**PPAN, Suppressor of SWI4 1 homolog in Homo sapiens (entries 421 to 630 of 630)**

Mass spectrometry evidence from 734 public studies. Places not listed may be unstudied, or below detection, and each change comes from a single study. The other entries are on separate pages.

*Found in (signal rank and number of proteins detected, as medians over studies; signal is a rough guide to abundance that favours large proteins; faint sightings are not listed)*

- head and neck squamous cell carcinoma tumor — rank 6000 of 9200 (1 study)

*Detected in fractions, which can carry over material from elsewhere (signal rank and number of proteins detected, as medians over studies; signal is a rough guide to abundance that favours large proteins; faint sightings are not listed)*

- HEK293T cells, polyG inclusions — rank 65 of 520 (1 study)
- H1299 cells, nuclear inclusions — rank 240 of 3300 (1 study)
- HEK293 cells, chromatin — rank 440 of 4500 (1 study)
- HL-60 cells, nucleus — rank 300 of 1900 (1 study)
- HEK293T cells, microsomes — rank 600 of 6400 (1 study)
- Huh7 cells, nucleus — rank 510 of 4200 (1 study)
- Huh7 cells, polysomes (Homo sapiens with Poliovirus) — rank 260 of 990 (1 study)
- RPE1 cells, chromatin — rank 620 of 4600 (1 study)
- HEK293 cells, Sarkosyl-soluble fraction — rank 550 of 3300 (1 study)
- HAP1 cells, nucleus — rank 490 of 2400 (1 study)
- HEK293 cells, nucleoplasm — rank 650 of 3400 (1 study)
- foreskin fibroblasts, nucleus — rank 780 of 4500 (1 study)
- MDA-MB-231 cells, nucleus — rank 790 of 4600 (1 study)
- HCT116 cells, nucleus — rank 720 of 3700 (2 studies, 360 to 1100)
- U2OS cells, chromatin — rank 850 of 4400 (2 studies, 460 to 1200)
- HEK293F cells, nucleus — rank 980 of 5100 (1 study)
- HEK293 cells, polysome fractions 11-20 — rank 660 of 2300 (1 study)
- KBM-7 cells, chromatin — rank 850 of 3200 (1 study)
- naive pluripotent stem cells, chromatin — rank 1300 of 5600 (1 study)
- engineered vascular tissue, ECM-enriched extract (guanidine) — rank 1700 of 7800 (1 study)
- metastatic melanoma tissue, extracellular vesicles — rank 1800 of 6000 (1 study)
- fibroblasts, nucleus (Homo sapiens with Murine respirovirus) — rank 2000 of 6600 (1 study)
- fibroblasts, nucleus — rank 2000 of 6600 (1 study)

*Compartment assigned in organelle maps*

- nucleus — U2OS cells, Flp-In 293 cells, HEK293 cells, HCT116 cells
- nucleolus — HEK293 cells, THP-1 cells

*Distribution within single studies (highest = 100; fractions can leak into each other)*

- HCC2157 cells 100, MDA-MB-468 cells 93, HCC1599 cells 65, MDA-MB-231 cells 63, down to SUM185PE cells 44
- induced pluripotent stem cells 100, embryoid bodies 69, foreskin fibroblasts 51
- KG-1 cells 100, NB4 cells 97, OCI-AML5 cells 75, HEL92.1.7 cells 72, down to MM1 cells 35
- G-361 cells 100, A375 cells 83, SK-MEL-3 cells 59, SK-MEL-1 cells 45, down to RPMI-7951 cells 37
- REH cells 100, A3 cells 59, Jurkat cells 54, PEER cells 51, down to CCRF-CEM cells 20
- KYSE-270 cells 100, SU.86.86 cells 23, COR-L24 cells 13, TT cells 12
- induced pluripotent stem cells 100, iPSC-derived endothelial cells 18, HUVEC 12
- HCT116 cells 100, HEK293T cells 94, U2OS cells 53, RPE1 cells 48
- HuH-1 cells 100, PH5CH hepatocytes 98, HLF cells 91, PLC/PRF/5 cells 89, down to SNU-387 cells 39
- Panc 10.05 cells 100, AsPC-1 cells 95, HPAC cells 82, MIA PaCa-2 cells 64, down to SW1990 cells 45
- K562 cells 100, MCF7 cells 34, RKO cells 26, HEK293 cells 23, down to Jurkat cells 5
- PH5CM-LTb1 cells 100, PH5CH-LTm cells 84, HuH-1 cells 78, PH5CH cells 76, down to SNU-387 cells 30
- MOLM-16 cells 100, K562 cells 79, NOMO-1 cells 35
- fractions of HEK293T cells: microsomes 100, whole 38, REEP5-positive ER membrane vesicles 38
- fractions of HEK293T cells: microsomes 100, whole 36, SEC61b-positive ER membrane vesicles 34

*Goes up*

- human A375 melanoma cells | riboflavin-deficient vs 1 µM riboflavin medium, 144 h | 1.9x (n=5)
- human A549 cells | NS1 G184R vs NS1 G184 virus (S103/I106 background) | 1.5x (n=6)
- human A549 cells | NS1 G184R vs NS1 G184 virus (dsRNA-binding mutant, F103/M106 background) | 1.5x (n=6)
- primary B cells isolated from human peripheral blood and cultured | EBV infection (2 days) vs uninfected | 2.1x (n=3)
- primary B cells isolated from human peripheral blood and cultured | EBV infection (4 days) vs uninfected | 1.8x (n=3)
- primary B cells isolated from human peripheral blood and cultured | EBV infection (7 days) vs uninfected | 1.6x (n=3)
- primary B cells isolated from human peripheral blood and cultured | EBV infection (14 days) vs uninfected | 1.4x (n=3)
- primary B cells isolated from human peripheral blood and cultured | EBV infection (28 days) vs uninfected | 1.4x (n=3)
- primary normal human bronchial epithelial cells (NHBE) grown in culture | DZNep vs vehicle, mock-infected | 1.7x (n=6)
- colorectal carcinoma tissue vs colorectal adenoma tissue | colorectal cancer vs adenoma | 1.5x (n=30)
- laser-microdissected epithelial cells from human fallopian tube lesions and high-grade serous carcinoma | invasive carcinoma vs FOXJ1-negative epithelium | 1.7x (n=6)
- human HEK293T cells | MLN4924 vs DMSO in complete medium | 1.7x (n=4)
- human HT-29 colorectal adenocarcinoma cells | 25 µM mitragynine (24 h) vs DMSO vehicle | 1.9x (n=5)
- human HT-29 colorectal adenocarcinoma cells | 50 µM mitragynine (24 h) vs DMSO vehicle | 2.1x (n=5)
- human Huh7 hepatoma cells | MERS-CoV infection (24 h) vs mock | 1.3x (n=3)
- human induced pluripotent stem cells 201B7 vs human dermal fibroblasts HDF1388 in culture | iPSC 201B7 vs parental dermal fibroblasts | 4.3x (n=3)
- human induced pluripotent stem cells differentiated into keratinocytes in culture | passage 0 vs day 17 of differentiation | 1.5x (n=5)
- human iPSC-derived (KOLF2.1J) neurons differentiated for 21 days | H1N1 (MOI 5, 5 days) vs mock infection | 1.9x (n=3)
- human K562 cells | 10-fold excess cysteine vs complete medium (24 h) | 2.3x (n=4)
- IL-2 expanded human MAIT cells isolated from blood and cultured | stimulation (anti-CD3/CD28, IL-12, IL-18, 18 h) vs IL-2 only | 2.1x (n=4)
- laser-microdissected cells from formalin-fixed prostate tissue of a patient with signet ring cell carcinoma | signet ring carcinoma cells vs non-cancerous epithelial cells | 2x (n=3)
- human induced pluripotent stem cell-derived retinal pigment epithelium monolayers | 12 h after enzymatic dissociation vs undissociated monolayer | 1.5x (n=3)
- human induced pluripotent stem cell-derived retinal pigment epithelium monolayers | 48 h after enzymatic dissociation vs undissociated monolayer | 1.5x (n=3)
- chromatin fraction of human U2OS cells | H2O2 (60 min) vs untreated | 2x (n=4)
- human UM-Chor1 chordoma cells expressing Cas9 | TBXT-inhibiting DARPin D4 vs control DARPin E3_5, both with non-targeting sgRNA | 2x (n=3)
- human UM-Chor1 chordoma cells expressing Cas9 | TBXT-inhibiting DARPin D4 vs control DARPin E3_5, both with IGFBP3 knockout | 1.9x (n=3)

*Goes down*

- human 22Rv1 prostate cancer cells vs human RWPE-1 benign prostate epithelial cells | 22Rv1 prostate cancer cells vs benign RWPE-1 cells, both in MEM | 1.6x (n=3)
- human BT-549 breast cancer cells vs human MCF-10A breast epithelial cells | BT-549 triple-negative breast cancer cells vs non-tumorigenic MCF-10A cells | 1.9x (n=9)
- human CHLA-10 Ewing sarcoma cells with doxycycline-inducible EWSR1-FLI1 shRNA | doxycycline-induced EWSR1-FLI1 knockdown vs untreated | 1.7x (n=3)
- 10-week cortical organoids differentiated from human induced pluripotent stem cells vs human induced pluripotent stem cells (UCLiOO017-A-1 line) | cortical organoids (IDMA medium) vs undifferentiated iPSCs | 12x (n=3)
- cultured human cells | STM METTL3 inhibitor vs DMSO | 1.4x (n=4)
- human neural stem cells differentiated in culture for 14 days vs human neural stem cells in culture | 14 days of differentiation (PBS) vs undifferentiated | 2.1x (n=3)
- embryoid bodies differentiated from human hi12 iPSCs vs human hi12 induced pluripotent stem cells | embryoid bodies vs iPSCs | 1.4x (n=3)
- embryoid bodies differentiated from human H9 embryonic stem cells vs human H9 embryonic stem cells | embryoid body differentiation vs undifferentiated stem cells | 1.5x (n=3)
- embryoid bodies differentiated from human HS980 embryonic stem cells vs human HS980 embryonic stem cells | embryoid body differentiation vs undifferentiated stem cells | 1.6x (n=3)
- human EW-7 Ewing sarcoma cells with doxycycline-inducible EWSR1-FLI1 shRNA | doxycycline-induced EWSR1-FLI1 knockdown vs untreated | 2.2x (n=3)
- patient-derived GNS166 glioma stem cells cultured as adherent neural stem cell cultures | 5 µM FRB44 vs untreated | 1.6x (n=4)
- human HCC827 lung adenocarcinoma cells | gefitinib-resistant HCC827/GR vs parental HCC827 | 1.6x (n=3)
- human HEK293T cells | chronic heat stress 39 °C for 4 days vs 37 °C, wild type | 1.6x (n=3)
- human HEK293T cells | chronic heat stress 39 °C for 4 days vs 37 °C, Hsp90α knockout | 2.4x (n=3)
- human HEK293T cells | chronic heat stress 39 °C for 4 days vs 37 °C, Hsp90β knockout | 2.5x (n=3)
- CD34-positive hematopoietic stem cells from mobilized peripheral blood of healthy donors, expanded in vitro | 14 days on 2D polystyrene vs day 0 | 1.6x (n=4)
- human HL-60 clone 15 cells | sodium butyrate (0.5 mM, 5 days) vs undifferentiated | 2x (n=4)
- human imBMEP-A immortalized bone marrow erythroid progenitor cells | day 7 vs day 0 of differentiation | 9.4x (n=8)
- induced hepatocytes differentiated from human iPSCs in culture vs human induced pluripotent stem cells | induced hepatocytes vs iPSCs, both control | 1.6x (n=5)
- H9 human embryonic stem cells differentiating into induced neurons by NGN2 induction | day 1 vs day 0 of neuronal differentiation | 1.9x (n=2)
- H9 human embryonic stem cells differentiating into induced neurons by NGN2 induction | day 2 vs day 0 of neuronal differentiation | 2.1x (n=2)
- H9 human embryonic stem cells differentiating into induced neurons by NGN2 induction | day 4 vs day 0 of neuronal differentiation | 2.5x (n=2)
- H9 human embryonic stem cells differentiating into induced neurons by NGN2 induction | day 6 vs day 0 of neuronal differentiation | 2.8x (n=2); this study has 3 more such comparisons
- human iPSC-derived cells carrying doxycycline-inducible NGN2, cultured feeder-free | day 7 of neuronal induction vs undifferentiated iPSCs | 3.7x (n=3)
- human iPSC-derived cells carrying doxycycline-inducible NGN2, cultured feeder-free | day 14 of neuronal induction vs undifferentiated iPSCs | 3.9x (n=3)
- human iPSC-derived endothelial cells vs human induced pluripotent stem cells | iPSC-derived endothelial cells (day 21) vs undifferentiated iPSCs | 4.4x (n=3)
- human induced pluripotent stem cells differentiated into keratinocytes in culture | day 17 of differentiation vs day 0 | 3.1x (n=5)
- human KOLF2.1J iPSCs differentiated into neurons in culture | day 7 of neuronal differentiation vs undifferentiated iPSCs | 2.2x (n=5)
- human KOLF2.1J iPSCs differentiated into neurons in culture | day 10 of neuronal differentiation vs undifferentiated iPSCs | 11x (n=5)
- human KOLF2.1J iPSCs differentiated into neurons in culture | day 14 of neuronal differentiation vs undifferentiated iPSCs | 35x (n=5)
- human KOLF2.1J iPSCs differentiated into neurons in culture | day 21 of neuronal differentiation vs undifferentiated iPSCs | 5.3x (n=5)
- human KOLF2.1J iPSCs differentiated into neurons in culture | day 28 of neuronal differentiation vs undifferentiated iPSCs | quantified only in day 0 (n=5)
- human jejunal enteroids derived from adult stem cells | apical-out suspension culture vs Matrigel culture, both in differentiation medium for 6 days | 3.5x (n=4)
- human K562 cells with SNORD127 gene inactivated | PMA vs untreated, in SNORD127-inactivated cells | 1.7x (n=3)
- human K562 cells with SNORD91A gene inactivated | PMA vs untreated, in SNORD91A-inactivated cells | 1.5x (n=4)
- human LNCaP cells grown in charcoal-stripped serum medium | 10 nM R1881 vs ethanol vehicle | 1.5x (n=3)
- human LUHMES cells differentiated towards neurons in culture | day 15 of differentiation vs day 0, wild type | 3.7x (n=3)
- human MCF10A cells | TGF-β1 (10 days) vs untreated | 1.5x (n=2)
- human MCF7 breast cancer cells | long-term estrogen-deprived (LTED) vs parental, both serum-starved and unstimulated | 1.8x (n=3)
- human MCF7 breast cancer cells | long-term estrogen-deprived (LTED) cells in their own estrogen-free medium vs parental cells in normal medium | 2x (n=3)
- human MCF7 breast cancer cells | long-term estrogen deprivation vs parental regular medium | 2.3x (n=3)
- human MDA-MB-231 breast cancer cells | palbociclib (7 days) vs DMSO, in serum-containing medium | 3.2x (n=2)
- human MDA-MB-231 breast cancer cells | palbociclib (7 days) vs DMSO, serum-free medium for the last 24 h | 2.4x (n=3)
- human MDA-MB-231 breast cancer cells | actinomycin D (18 h) vs untreated | 2x (n=5)
- human MDA-MB-231 breast cancer cells | BMH-21 (18 h) vs untreated | 1.8x (n=5)
- human MIA PaCa-2 pancreatic cancer cells | hydroxychloroquine vs water control | 1.7x (n=3)
- human MO3.13 oligodendroglial cell line | PMA (96 h) vs untreated | 1.6x (n=3)
- human NCI-H510 small cell lung cancer cells with doxycycline-inducible ONECUT2 | ONECUT2 induction with doxycycline vs uninduced | 1.7x (n=4)
- 3D neural stem cell spheroids derived from human SBAD2 iPSCs by neural induction vs human SBAD2 induced pluripotent stem cells | day 21 neural stem cells vs day 0 iPSCs | quantified only in hiPSC D0 (n=5)
- human OV231 ovarian cancer cells | wheldone (1 µM, 24 h) vs DMSO | 1.5x (n=3)
- human PANC-1 pancreatic cancer cells | RMC-7977 (168 h) vs DMSO | 1.5x (n=3)
- human PaTu-8902 pancreatic cancer cells | 5 uM brequinar (24 h) vs DMSO | 1.5x (n=3)
- human PaTu-8902 pancreatic cancer cells | 500 nM brequinar (7 days) vs DMSO | 2.1x (n=3)
- human PaTu-8902 pancreatic cancer cells | 5 uM brequinar (7 days) vs DMSO | 3.7x (n=3)
- human PaTu-8988T pancreatic cancer cells | 5 uM brequinar (24 h) vs DMSO | 1.5x (n=3)
- human ReNcell neural stem cells differentiated into neurons | day 3 vs day 0 of neuronal induction, 2D culture | 2x (n=2)
- human ReNcell neural stem cells differentiated into neurons | day 8 vs day 0 of neuronal induction, 2D culture | 2.5x (n=2)
- human ReNcell neural stem cells differentiated into neurons | day 18 vs day 0 of neuronal induction, 2D culture | 2.1x (n=2)
- human ReNcell neural stem cells differentiated into neurons | day 3 vs day 0 of neuronal induction, 3D culture | 1.7x (n=2); this study has 2 more such comparisons
- human RPE1 cells arrested in G1 with palbociclib | palbociclib 6 days vs 2 days | 1.3x (n=3)
- DNA-cross-linked proteins purified (PxP) from human RPE1 cells | 6 h recovery vs no recovery after 1.75 mM formaldehyde, wild type | 4.1x (n=3)
- human SH-SY5Y neuroblastoma cells | retinoic acid (7 days) vs vehicle | quantified only in vehicle 7 d (n=3)
- human pluripotent stem cells differentiating into cerebral organoids | 8 days vs 0 min of differentiation | 1.4x (n=4)
- human SW620 colorectal cancer cells | oxaliplatin vs untreated, both with scramble siRNA | 4.9x (n=3)
- human SW620 colorectal cancer cells | oxaliplatin vs untreated, both with OGT knockdown | 3.5x (n=3)
- intact dorsal forebrain-enriched telencephalic organoids grown from human H9 embryonic stem cells | day 60 vs day 40 | 1.4x (n=3)
- human naive pluripotent stem cells differentiated in 2D culture toward trophectoderm | 2% DMSO vs N2B27 medium without DMSO | 1.6x

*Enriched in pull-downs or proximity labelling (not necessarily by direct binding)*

- anti-p62 immunoprecipitates from human A549 cells vs IgG control immunoprecipitates from human A549 cells | p62 pull-down vs IgG control, untreated cells | 4.5x (n=4)
- anti-V5 pull-downs from human COV318 ovarian cancer cells | V5-CT45 pull-down vs V5 alone | 2.3x (n=3)
- anti-GFP pull-downs from human cultured cells | GFP-TAF2-IDR pull-down vs control pull-down | 4.5x (n=4)
- nuclear extract pull-downs from human diffuse midline glioma cells | CBX2 pull-down vs parental control | quantified only in CBX2 wild-type (n=3)
- engineered vascular tissues (fibrin-based 3D hydrogels) from primary human aortic smooth muscle cells, deglycosylated | guanidine-extracted ECM-enriched fraction vs tissue lysis buffer soluble fraction | 15x (n=7)
- tagged-bait pull-downs from human Flp-In T-REx 293 cells | ADAR1 p110 wild-type bait vs GFP control bait, no interferon | quantified only in p110 WT untreated (n=3)
- tagged-bait pull-downs from human Flp-In T-REx 293 cells | ADAR1 p150 wild-type bait vs GFP control bait, no interferon | quantified only in p150 WT untreated (n=2)
- tagged-bait pull-downs from human Flp-In T-REx 293 cells | ADAR1 p110 wild-type bait vs GFP control bait, interferon treated | quantified only in p110 WT IFN (n=3)
- tagged-bait pull-downs from human Flp-In T-REx 293 cells | ADAR1 p150 wild-type bait vs GFP control bait, interferon treated | quantified only in p150 WT IFN (n=3)
- anti-DDX5 immunoprecipitates from human HCT116 cells | DDX5 IP vs IgG IP, mock-infected | quantified only in Mock DDX5 (n=2)
- anti-DDX5 immunoprecipitates from human HCT116 cells | DDX5 IP vs IgG IP, SINV-infected | quantified only in SINV DDX5 (n=3)
- anti-IGF2BP3 or control IgG immunoprecipitates from human HCT116 cells | anti-IGF2BP3 pull-down vs control IgG, DMSO vehicle | 22x (n=3)
- anti-IGF2BP3 or control IgG immunoprecipitates from human HCT116 cells | anti-IGF2BP3 pull-down vs control IgG, tunicamycin | 20x (n=3)
- anti-IGF2BP3 or control IgG immunoprecipitates from human HCT116 cells | anti-IGF2BP3 pull-down with RNase wash vs control IgG, DMSO vehicle | 51x (n=3)
- anti-GFP pull-downs from human HCT116 cells | UTP4-GFP pull-down vs control | 4.1x (n=3)
- anti-GFP pull-downs from human HCT116 cells | RPS3A-GFP pull-down vs untagged control | 3.2x (n=3)
- GFP-trap pull-downs from human HCT116 cells | GTPBP4-GFP pull-down vs untagged control | 2.8x (n=3)
- streptavidin pull-downs from human HCT116 cells | RPN11-biotin pull-down vs untagged wild-type control, not crosslinked | quantified only in RPN11 bait (n=2)
- anti-GFP pull-downs from human HEK293 cells expressing ZCCHC4-GFP vs anti-GFP pull-downs from human HEK293 cells expressing GFP | ZCCHC4-GFP pull-down vs GFP alone | 5.6x (n=6)
- Strep-tag pull-downs from human HEK293 cells | One-STrEP-LGP2 pull-down vs One-STrEP-Cherry pull-down | quantified only in LGP2 bait (n=3)
- StrepTactin pull-downs from human HEK293 Flp-In T-REx cells | G73,74A FUBI-eS30-StHA pull-down vs HASt-GFP pull-down | quantified only in G73,74A mutant (n=3)
- StrepTactin pull-downs from human HEK293 Flp-In T-REx cells | G74V FUBI-eS30-StHA pull-down vs HASt-GFP pull-down | quantified only in G74V mutant (n=3)
- streptavidin pull-downs of biotinylated proteins from human HEK293 Flp-In T-REx cells expressing FLAG-TurboID constructs | full-length RNPS1-TurboID vs NLS-TurboID control | quantified only in RNPS1 full-length (n=4)
- streptavidin pull-downs of biotinylated proteins from human HEK293 Flp-In T-REx cells expressing Myc-UltraID constructs | full-length RNPS1-UltraID vs NLS-UltraID control | quantified only in RNPS1 full-length (n=4)
- anti-FLAG pull-downs from human HEK293 cells stably expressing FLAG-HA-tagged proteins | KAT6A wild-type pull-down vs GFP alone | quantified only in KAT6A wild-type (n=2)
- anti-FLAG pull-downs from human HEK293 cells stably expressing FLAG-HA-tagged proteins | KAT6A WH1 KQ-AA mutant pull-down vs GFP alone | quantified only in KAT6A WH1 mutant (n=3)
- pull-downs with recombinant AMP-Rlig1 from lysates of human HEK293 Rlig1-knockout cells vs pull-downs with beads alone from lysates of human HEK293 Rlig1-knockout cells | AMP-Rlig1 pull-down vs bead control, unstressed cells | 6.1x (n=3)
- pull-downs with recombinant K57A-Rlig1 from lysates of human HEK293 Rlig1-knockout cells vs pull-downs with beads alone from lysates of human HEK293 Rlig1-knockout cells | K57A-Rlig1 pull-down vs bead control, unstressed cells | 5.2x (n=3)
- pull-downs with recombinant K57A-Rlig1 from lysates of human HEK293 Rlig1-knockout cells vs pull-downs with beads alone from lysates of human HEK293 Rlig1-knockout cells | K57A-Rlig1 pull-down vs bead control, menadione-treated cells | 2.9x (n=3)
- pull-downs from the nuclear fraction of DSP-crosslinked human HEK293-F cells | anti-CCT3 IP vs mock IgG IP, nuclear fraction | quantified only in nucleus CCT3 (n=4)
- human 293T cells | organic solvent extraction followed by Ti4+-IMAC capture vs total cell lysate | 14x (n=3)
- human 293T cells | organic solvent extraction of cross-linked nucleic acid-protein complexes vs total cell lysate | 3.6x (n=3)
- anti-FLAG pull-downs from human HEK293T cells | 3xFLAG-PDCD11 pull-down vs empty FLAG vector, with non-targeting siRNA | quantified only in PDCD11 siCTRL (n=3)
- anti-FLAG pull-downs from human HEK293T cells | 3xFLAG-RRP1B pull-down vs empty FLAG vector, with non-targeting siRNA | quantified only in RRP1B siCTRL (n=3)
- anti-FLAG pull-downs from human HEK293T cells transfected with N-terminal Strep-Flag-tagged constructs | CEP70 CC1-2 fragment pull-down vs RAF1 control pull-down | quantified only in CEP70 CC1-2 (n=6)
- anti-FLAG pull-downs from human HEK293T cells | FLAG-SpCas9 wild type pull-down vs FLAG empty vector | 6.7x (n=3)
- anti-FLAG pull-downs from human HEK293T cells | FLAG-SpCas9 EAAE mutant pull-down vs FLAG empty vector | 5.5x (n=2)
- anti-dsRNA antibody pull-downs from RNase T1-treated human HEK293T cell lysate | K1 anti-dsRNA antibody pull-down vs control, after RNase T1 treatment | quantified only in K1 antibody (n=4)
- anti-HA pull-downs from human Huh7.5 hepatoma cells | HA-tagged IGF2BP2 pull-down vs empty-vector control pull-down, mock-infected | quantified only in IGF2BP2 mock (n=5)
- anti-HA pull-downs from human Huh7.5 hepatoma cells | HA-tagged IGF2BP2 pull-down vs empty-vector control pull-down, Zika virus-infected | quantified only in IGF2BP2 ZIKV (n=5)
- anti-FLAG pull-downs from nuclear extract of human induced pluripotent stem cells | MBD3-3xFLAG pull-down vs untagged control pull-down | quantified only in MBD3-FLAG (n=3)
- streptavidin pull-downs of miniTurbo proximity labelling in human KBM7 cells | BLK-miniTurbo pull-down vs GFP-miniTurbo, both DMSO | 2.1x (n=3)
- His6-tagged bait pull-downs on m-IMAC columns from human MCF-7 cell lysate | His6-Max pull-down vs His6-GFP control pull-down | 5.1x (n=3, technical repeats)
- human Group 3 medulloblastoma cells | NDP52 IP vs control IP, both irradiated | 2.8x (n=3)
- anti-IgG, anti-CXXC1 and anti-SETD1 immunoprecipitations from human multiple myeloma cells | CXXC1 pull-down vs IgG control | 4.9x (n=4)
- nucleic acid affinity pull-downs from lysates of human THP-1 cells | poly(I:C) vs poly(C) | 2.1x (n=4)

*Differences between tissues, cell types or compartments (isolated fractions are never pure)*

- Homo sapiens | embryonal carcinoma cells vs foreskin fibroblasts | quantified only in EC cells (n=3)
- Homo sapiens CD4+ T cells | nucleus vs cytosol, resting cells | 5.3x higher (n=3)
- Homo sapiens | embryonic stem cells vs foreskin fibroblasts | quantified only in hESCs (n=3)
- Homo sapiens | fibroblasts vs iPSCs | 1.8x lower (n=3)
- Homo sapiens | foreskin fibroblasts vs HS980 embryonic stem cells | 1.6x lower (n=3)
- Homo sapiens HEK293F cells | nuclear fraction vs cytoplasmic fraction | 13x higher (n=4)
- human HEK293T cells expressing cleavable epitope-tagged REEP5 | microsomes vs cell lysate | 2.4x higher (n=3)
- human HEK293T cells expressing cleavable epitope-tagged SEC61b | microsomes vs cell lysate | 2.7x higher (n=3)
- Homo sapiens | HUVECs vs iPSCs | 5.4x lower (n=3)
- Homo sapiens | hiPS cells vs HEK293 cells, both carrying inducible KRAB-dCas9 | 2x lower (n=3)
- Homo sapiens | liver sinusoidal endothelial cells vs hepatocytes | 2.3x higher (n=3)
- Homo sapiens | hSYN1::dTomato+ neurons vs SOX2::EGFP+ progenitors at day 40 | 1.9x lower (n=3)
- Homo sapiens | hSYN1::dTomato+ neurons vs SOX2::EGFP+ progenitors at day 60 | 1.4x lower (n=3)

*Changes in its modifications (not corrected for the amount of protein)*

- K113 acetylation (Q9NQ55): human HAP1 cells | HDAC3 knockout with catalytically inactive HDAC3 vs wild type | 1.5x higher (n=3)
- K352 acetylation (Q9NQ55): human HAP1 cells | HDAC3 knockout with catalytically inactive HDAC3 vs wild type | 1.3x higher (n=3)
- K435 acetylation (Q9NQ55): human HAP1 cells | HDAC3 knockout with catalytically inactive HDAC3 vs wild type | 1.5x higher (n=3)
- K442 acetylation (Q9NQ55): human HAP1 cells | HDAC3 knockout with catalytically inactive HDAC3 vs wild type | 1.6x higher (n=3)
- S238 phosphorylation (Q9NQ55): human NCI-H358 lung cancer cells | MRTX1257 (72 h) vs DMSO | 1.4x lower (n=4)
- S238 phosphorylation (Q9NQ55): human OVCAR5 ovarian cancer cells | cisplatin for 24 h vs untreated, V5-CT45 cells | 2x higher (n=4)
- S240 phosphorylation (Q9NQ55): human OVCAR5 ovarian cancer cells | cisplatin for 24 h vs untreated, V5-CT45 cells | 2.1x higher (n=4)
- S359 phosphorylation (Q9NQ55): human foreskin fibroblast HFF-1 cells | monkeypox virus infection (24 h) vs mock | 1.6x higher (n=5)
- S359 phosphorylation (Q9NQ55): human Jurkat T cells | activation for 18 h vs unstimulated | 1.7x higher (n=3)
- S359 phosphorylation (Q9NQ55): human OE19 oesophageal adenocarcinoma cells | lapatinib (24 h) vs DMSO | 3.1x higher (n=3)
- S359 phosphorylation (Q9NQ55): human retinal pigment epithelial cells | okadaic acid vs untreated | 1.3x lower (n=3)
- S359 phosphorylation (Q9NQ55): human RPE-1 retinal pigment epithelial cells | kinase-dead DYRK1A(K188R)-SFB vs wild-type DYRK1A-SFB overexpression | 1.3x lower (n=4)
- S359 phosphorylation (Q9NQ55): human pluripotent stem cells differentiating into cerebral organoids | 4 days vs 0 min of differentiation | 1.6x lower (n=4)
- S359 phosphorylation (Q9NQ55): human pluripotent stem cells differentiating into cerebral organoids | 8 days vs 0 min of differentiation | 1.7x lower (n=4)
- S359 phosphorylation (Q9NQ55): human SW837 colorectal cancer cells | MRTX1257 (72 h) vs DMSO | 1.8x lower (n=4)
- S359 phosphorylation (Q9NQ55): orthotopic xenograft tumours of human HPAF-II pancreatic cancer cells in NSG mice | ETC-159 (56 h) vs vehicle | 2x lower (n=5)
- S364 phosphorylation (Q9NQ55): human pluripotent stem cells differentiating into cerebral organoids | 8 days vs 0 min of differentiation | 1.7x lower (n=4)